## rplL (Large ribosomal subunit protein bL12), Acinetobacter baumannii [V5VHN5]

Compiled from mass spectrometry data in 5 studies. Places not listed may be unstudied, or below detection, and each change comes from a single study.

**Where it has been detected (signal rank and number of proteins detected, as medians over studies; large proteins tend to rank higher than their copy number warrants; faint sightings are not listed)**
- cultured cells  #9 of 1800 (3 studies, 3 to 78)

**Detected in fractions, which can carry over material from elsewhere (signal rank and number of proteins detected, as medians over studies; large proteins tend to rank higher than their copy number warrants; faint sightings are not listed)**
- cultured cells, culture medium  #97 of 820 (1 study)

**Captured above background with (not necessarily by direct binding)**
- Acinetobacter baumannii ATCC 17978 cultures, streptavidin pull-downs after photoaffinity labelling | 1x MIC photoaffinity probe with UV vs DMSO control without probe | 4.9× (n=4)
- Acinetobacter baumannii ATCC 17978 cultures, streptavidin pull-downs after photoaffinity labelling | 1x MIC photoaffinity probe with UV vs the same probe without UV | 5.2× (n=4)